Homo sapiens Transforming growth factor-beta-induced protein ig-h3 (TGFBI) [Q15582] (entries 1 to 246 of 985)

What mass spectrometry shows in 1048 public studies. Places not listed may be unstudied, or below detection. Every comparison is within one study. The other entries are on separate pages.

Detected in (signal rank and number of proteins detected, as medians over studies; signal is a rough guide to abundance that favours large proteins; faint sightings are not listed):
lentoid bodies [no. 12 of 8700 (1 study)]
amnion [no. 12 of 2100 (1 study)]
cartilage chondrocytes [no. 27 of 3100 (1 study)]
liver metastasis [no. 44 of 7000 (1 study)]
myospheres [no. 27 of 2500 (1 study)]
arterial media [no. 19 of 670 (1 study)]
articular cartilage [no. 47 of 3800 (2 studies, 31 to 63)]
dental pulp [no. 23 of 870 (1 study)]
metastatic pancreatic ductal adenocarcinoma tumor [no. 70 of 7000 (1 study)]
outer annulus fibrosus [no. 33 of 1500 (1 study)]
craniopharyngioma [no. 58 of 3600 (1 study)]
dermis [no. 48 of 2300 (3 studies, 34 to 1000)]
synovial membrane [no. 86 of 7000 (1 study)]
inner annulus fibrosus [no. 33 of 970 (1 study)]
amniotic fluid cells [no. 45 of 1800 (3 studies, 39 to 700)]
cornea (Mus musculus with Homo sapiens) [no. 31 of 830 (1 study)]
pancreatic tumor stroma [no. 51 of 1900 (1 study)]
renal proximal tubular epithelial cells [no. 100 of 7500 (1 study)]
NP/inner annulus fibrosus [no. 38 of 990 (1 study)]
epiretinal membrane [no. 42 of 1200 (1 study)]
colorectal adenoma [no. 94 of 5200 (2 studies, 67 to 120)]
articular chondrocytes [no. 83 of 4000 (2 studies, 55 to 110)]
skin dermal-epidermal junction [no. 40 of 920 (1 study)]
umbilical artery [no. 30 of 500 (1 study)]
osteoblasts [no. 120 of 7100 (1 study)]
lens capsule [no. 36 of 680 (2 studies, 13 to 60)]
palmar fascia [no. 18 of 160 (1 study)]
olfactory mucosa [no. 86 of 3300 (1 study)]
peripheral nerve [no. 32 of 450 (1 study)]
3D bone model [no. 92 of 3300 (1 study)]
lung fibroblasts on scaffold [no. 32 of 390 (1 study)]
oral squamous cell carcinoma [no. 120 of 4600 (1 study)]
CuFi-5 cells [no. 110 of 3700 (1 study)]
pancreatic tumor [no. 130 of 5100 (4 studies, 90 to 170)]
thoracic aorta [no. 160 of 6800 (1 study)]
temporal artery [no. 120 of 4200 (1 study)]
nucleus pulposus [no. 41 of 450 (2 studies, 36 to 46)]
sural nerve [no. 60 of 920 (1 study)]
colorectal tumor [no. 130 of 4000 (5 studies, 73 to 440)]
renal proximal tubular epithelial cells (Homo sapiens with BK polyomavirus) [no. 170 of 7500 (1 study)]
femoral artery [no. 120 of 3600 (1 study)]
mammary gland [no. 63 of 950 (1 study)]
trigeminal ganglion [no. 99 of 2300 (1 study)]
articular cartilage superficial zone [no. 23 of 120 (1 study)]
gastric tumor stroma [no. 85 of 1500 (1 study)]
intracellular in epithelial cells (Pseudomonas aeruginosa with Homo sapiens) [no. 150 of 4200 (1 study)]
astrocytes (Homo sapiens with Human immunodeficiency virus 1 with Severe acute respiratory syndrome coronavirus 2) [no. 170 of 5600 (1 study)]
pancreatic neuroendocrine neoplasm [no. 190 of 7000 (1 study)]
abdominal aorta [no. 57 of 600 (1 study)]
SGBS preadipocytes [no. 120 of 2600 (1 study)]
iPSC-derived skeletal muscle cells [no. 81 of 1200 (1 study)]
breast lobules [no. 72 of 900 (1 study)]
DKFZ-BT66 cells [no. 180 of 5700 (1 study)]
ovarian carcinoma [no. 160 of 4400 (1 study)]
skin [no. 110 of 2000 (13 studies, middle half 93 to 180)]
annulus fibrosus [no. 25 of 100 (1 study)]
urinary bladder [no. 140 of 3100 (2 studies, 100 to 170)]
aortic valve [no. 160 of 3800 (1 study)]
fibroblastic foci [no. 110 of 2000 (2 studies, 57 to 170)]
ovarian tumor [no. 220 of 7300 (3 studies, 160 to 730)]
prostate [no. 130 of 2500 (5 studies, 91 to 850)]
cartilage [no. 67 of 620 (1 study)]
intracranial artery [no. 57 of 420 (1 study)]
iPSC-derived astrocytes [no. 230 of 6900 (3 studies, 140 to 320)]
microglia [no. 240 of 7200 (1 study)]
aqueous humor [no. 77 of 700 (7 studies, 61 to 120)]
vestibular schwannoma [no. 68 of 530 (1 study)]
epidermis of skin equivalent [no. 180 of 3700 (1 study)]
muscle-tendon tissue [no. 160 of 3000 (1 study)]
occipital artery [no. 200 of 4200 (1 study)]
breast [no. 150 of 2300 (6 studies, 58 to 350)]
breast tumor [no. 170 of 3100 (8 studies, middle half 96 to 280)]
cancer-associated fibroblasts [no. 250 of 6400 (1 study)]
astrocytes (Homo sapiens with Severe acute respiratory syndrome coronavirus 2) [no. 240 of 5600 (1 study)]
ileum [no. 190 of 3500 (1 study)]
colon [no. 210 of 4300 (9 studies, middle half 170 to 370)]
carotid artery [no. 110 of 1200 (2 studies, 67 to 160)]
pleura [no. 240 of 5500 (1 study)]
carotid atherosclerotic plaque [no. 180 of 3000 (2 studies, 140 to 220)]
choroid plexus organoids [no. 260 of 6300 (1 study)]
medulloblastoma tumor [no. 310 of 8300 (1 study)]
glomeruli [no. 210 of 3800 (2 studies, 160 to 270)]
mitral valve [no. 150 of 1900 (2 studies, 130 to 170)]
Burkitt lymphoma tumor [no. 240 of 4900 (1 study)]
H4 cells [no. 250 of 5100 (1 study)]
WI-38 cells [no. 180 of 2500 (1 study)]
iPSC-derived cardioids [no. 240 of 4600 (1 study)]
synovial fluid [no. 72 of 400 (2 studies, 34 to 110)]
medulla-derived Silk-Ovarioids [no. 88 of 580 (1 study)]
skull [no. 240 of 4200 (2 studies, 120 to 350)]
pancreatic stroma [no. 170 of 2000 (1 study)]
uterosacral ligament [no. 110 of 870 (1 study)]
paraganglioma [no. 220 of 3500 (1 study)]
SCaBER cells [no. 280 of 5400 (1 study)]
terminal ileum [no. 150 of 1500 (1 study)]
outer foreskin [no. 96 of 600 (1 study)]
anus [no. 200 of 2600 (1 study)]
dentin [no. 43 of 120 (1 study)]
placental villi [no. 230 of 3200 (1 study)]
SNU-387 cells [no. 320 of 6300 (2 studies, 240 to 390)]
SCC13 cells [no. 270 of 4400 (1 study)]
rectal cancer [no. 260 of 4000 (1 study)]
teratoma [no. 240 of 3400 (1 study)]
head and neck squamous cell carcinoma tumor [no. 400 of 9200 (1 study)]
nasal mucosa [no. 200 of 2400 (2 studies, 160 to 240)]
medulloblastoma [no. 360 of 7700 (2 studies, 300 to 430)]
pancreatic cancer cell lines [no. 250 of 3500 (1 study)]
sonicate fluid [no. 180 of 1900 (2 studies, 65 to 300)]
coronary artery [no. 120 of 880 (1 study)]
bile duct [no. 220 of 2800 (2 studies, 73 to 370)]
placental villi (Homo sapiens with Zika virus) [no. 240 of 3200 (1 study)]
kidney tubulointerstitium [no. 350 of 6800 (1 study)]
cultured breast cell line [no. 360 of 6900 (1 study)]
NCH82 cells [no. 230 of 2600 (1 study)]
DAOY cells [no. 340 of 5900 (2 studies, 340 to 350)]
MRC-5 cells [no. 270 of 3600 (2 studies, 36 to 500)]
lung tumor [no. 320 of 4700 (5 studies, 76 to 360)]
left atrium [no. 330 of 5300 (1 study)]
distal colon [no. 180 of 1600 (1 study)]
myocardium [no. 250 of 2800 (1 study)]
appendix [no. 210 of 2000 (1 study)]
glomerulus [no. 190 of 1600 (6 studies, 68 to 340)]
melanoma [no. 400 of 7300 (3 studies, 230 to 3800)]
tonsil [no. 290 of 3600 (2 studies, 240 to 330)]
Tig120 fibroblasts [no. 280 of 3500 (1 study)]
chorionic villi [no. 160 of 1100 (2 studies, 150 to 180)]
tumor [no. 390 of 6200 (1 study)]
pericytes [no. 410 of 6500 (1 study)]
lung [no. 280 of 3100 (11 studies, middle half 240 to 400)]
surgical drain fluid [no. 220 of 1700 (1 study)]
bone marrow-derived mesenchymal stromal cells [no. 140 of 650 (1 study)]
infrarenal aorta [no. 260 of 2300 (1 study)]
subcutaneous adipose tissue [no. 300 of 3100 (4 studies, 150 to 990)]
thyroid gland [no. 340 of 4000 (3 studies, 130 to 650)]
3D intestinal model [no. 180 of 1100 (1 study)]
iris [no. 290 of 2800 (1 study)]
decidua [no. 240 of 1900 (1 study)]
proximal colon [no. 220 of 1600 (1 study)]
metastatic tumor [no. 260 of 2100 (1 study)]
skull bone marrow [no. 380 of 4300 (1 study)]
anterior lens capsule [no. 420 of 5500 (1 study)]
colon submucosa/wall [no. 310 of 3000 (1 study)]
exocrine pancreas parenchyma [no. 280 of 2500 (1 study)]
myoblasts (Homo sapiens with Zika virus) [no. 330 of 3300 (1 study)]
cortex-derived Silk-Ovarioids [no. 140 of 580 (1 study)]
Hs68 cells [no. 200 of 1200 (1 study)]
pancreatic β-like cell spheroids [no. 280 of 2400 (1 study)]
alveolar type 2 epithelial cells [no. 300 of 2600 (1 study)]
inner foreskin [no. 140 of 580 (1 study)]
gingiva [no. 230 of 1400 (1 study)]
mural thrombus [no. 250 of 1700 (1 study)]
pancreatic tumor epithelium [no. 340 of 3200 (1 study)]
adrenal gland [no. 490 of 6300 (3 studies, 94 to 610)]
exhaled breath condensate (Homo sapiens with Mycobacterium tuberculosis) [no. 98 of 240 (1 study)]
bronchoalveolar lavage fluid [no. 270 of 1800 (5 studies, 71 to 510)]
pericytes (Homo sapiens with Human immunodeficiency virus 1 with Severe acute respiratory syndrome coronavirus 2) [no. 520 of 6500 (1 study)]
placenta barrier model [no. 540 of 7000 (1 study)]
midbrain organoids [no. 510 of 6300 (1 study)]
lymph node perfusate [no. 250 of 1500 (1 study)]
iPSC-derived endothelial cells [no. 540 of 6700 (1 study)]
ovary [no. 390 of 3600 (2 studies, 340 to 450)]
right atrial appendage [no. 410 of 3900 (1 study)]
N/TERT-1 keratinocytes [no. 550 of 6900 (1 study)]
kidney [no. 360 of 3000 (8 studies, middle half 120 to 440)]
blood [no. 200 of 950 (1 study)]
HBEC3-KT cells [no. 450 of 4600 (1 study)]
melanoma tumor [no. 350 of 2700 (1 study)]
kidney cortex [no. 460 of 4600 (2 studies, 420 to 510)]
lymph node [no. 310 of 2000 (1 study)]
intervertebral disc [no. 190 of 750 (2 studies, 48 to 330)]
cerebrospinal fluid [no. 180 of 720 (31 studies, middle half 140 to 220)]
HaCaT cells (Homo sapiens with Human alphaherpesvirus 1) [no. 520 of 5800 (1 study)]
duodenum [no. 250 of 1300 (2 studies, 210 to 290)]
NCI-H1650 cells [no. 410 of 3300 (1 study)]
pancreatic ductal adenocarcinoma xenograft (Homo sapiens with Mus musculus) [no. 380 of 2800 (1 study)]
HFFF2 cells [no. 580 of 6700 (1 study)]
oral squamous cell carcinoma tissue [no. 300 of 1700 (1 study)]
organotypic epidermis [no. 600 of 6700 (1 study)]
bile [no. 330 of 2000 (2 studies, 310 to 350)]
left ventricle [no. 520 of 5000 (5 studies, 320 to 740)]
HPNE cells [no. 520 of 4900 (1 study)]
seroma fluid [no. 110 of 210 (1 study)]
meninges [no. 390 of 2800 (2 studies, 58 to 720)]
vertebra bone marrow [no. 550 of 5400 (1 study)]
vertebra [no. 560 of 5700 (1 study)]
mature scar [no. 280 of 1400 (1 study)]
jejunal mucosa [no. 600 of 6400 (1 study)]
coronary artery smooth muscle cells [no. 450 of 3600 (2 studies, 320 to 590)]
colon mucosa [no. 460 of 3700 (4 studies, 160 to 730)]
gastric tumor tissue immune cells [no. 310 of 1600 (1 study)]
interventricular septum [no. 580 of 5400 (1 study)]
wound fluid [no. 210 of 750 (1 study)]
meningioma [no. 310 of 1600 (2 studies, 150 to 470)]
skin fibroblasts [no. 500 of 4100 (9 studies, middle half 340 to 1200)]
transplanted colon organoids [no. 540 of 4700 (1 study)]
brainstem organoids [no. 430 of 3000 (1 study)]
SK-N-SH cells (Homo sapiens with Severe acute respiratory syndrome coronavirus 2) [no. 540 of 4600 (1 study)]
left atrial appendage [no. 370 of 2200 (1 study)]
right atrium [no. 580 of 5200 (2 studies, 420 to 740)]
visceral adipose tissue [no. 380 of 2300 (3 studies, 180 to 440)]
inner limiting membrane [no. 210 of 670 (1 study)]
adrenal medulla [no. 400 of 2400 (1 study)]
3D intestinal model (Homo sapiens with Entamoeba histolytica) [no. 280 of 1200 (1 study)]
pericytes (Homo sapiens with Severe acute respiratory syndrome coronavirus 2) [no. 650 of 6500 (1 study)]
trophectoderm stem cells [no. 450 of 3000 (1 study)]
exhaled breath condensate [no. 140 of 270 (1 study)]
pelvis [no. 620 of 5400 (1 study)]
drain fluid [no. 330 of 1500 (1 study)]
tumor interstitial fluid [no. 320 of 1400 (2 studies)]
HK-2 cells (Homo sapiens with Severe acute respiratory syndrome coronavirus 2) [no. 570 of 4300 (1 study)]
seminal vesicle [no. 380 of 1800 (1 study)]
peritoneum [no. 160 of 320 (1 study)]
intestine [no. 430 of 2400 (2 studies, 130 to 730)]
esophagus [no. 520 of 3400 (5 studies, 110 to 880)]
RPTEC/TERT1 cells [no. 520 of 3300 (2 studies, 350 to 680)]
lung alveoli [no. 370 of 1700 (1 study)]
testis [no. 410 of 2000 (1 study)]
liver endothelial cells [no. 870 of 8400 (1 study)]
MCF10A cells [no. 750 of 6300 (5 studies, 110 to 4700)]
follicular fluid [no. 300 of 980 (1 study)]
MRC-5 cells (Homo sapiens with Simian adenovirus Y25 with Severe acute respiratory syndrome coronavirus 2) [no. 730 of 5900 (1 study)]
SNU-423 cells [no. 770 of 6600 (1 study)]
OKF6/TERT1 cells [no. 620 of 4100 (1 study)]
gingival fibroblasts (Homo sapiens with Human alphaherpesvirus 1) [no. 700 of 5200 (1 study)]
high-grade glioma [no. 660 of 4600 (1 study)]
soleus muscle [no. 580 of 3600 (1 study)]
blood serum [no. 200 of 400 (20 studies, middle half 160 to 240)]
pelvis bone marrow [no. 740 of 5500 (1 study)]
endometrium [no. 630 of 4000 (1 study)]
blood plasma [no. 200 of 380 (43 studies, middle half 170 to 220)]
AC16 cells (Homo sapiens with Severe acute respiratory syndrome coronavirus 2) [no. 690 of 4400 (1 study)]
bone marrow mesenchymal stem cells [no. 670 of 4000 (3 studies, 100 to 710)]
placenta [no. 470 of 2000 (2 studies, 190 to 760)]
A549-hACE2 cells [no. 880 of 6700 (1 study)]
patient-derived tumoroids [no. 870 of 6600 (1 study)]
cardiac fibroblasts [no. 610 of 3200 (2 studies, 550 to 660)]
iPSC-derived macrophages [no. 780 of 5300 (3 studies, 290 to 970)]
vitreous humor [no. 270 of 600 (4 studies, 89 to 430)]
thyroid [no. 500 of 1900 (3 studies, 220 to 830)]
SW1990 cells [no. 940 of 7000 (1 study)]
A549-hACE2 cells (Homo sapiens with Severe acute respiratory syndrome coronavirus 2) [no. 930 of 6700 (1 study)]
GAMG cells [no. 950 of 7000 (2 studies, 700 to 1200)]
fibroblasts (Homo sapiens with Human betaherpesvirus 5) [no. 950 of 6900 (1 study)]
kidney perfusate [no. 200 of 310 (1 study)]
limbal epithelial stem cells [no. 740 of 4100 (1 study)]
SCC-25 cells [no. 660 of 3300 (1 study)]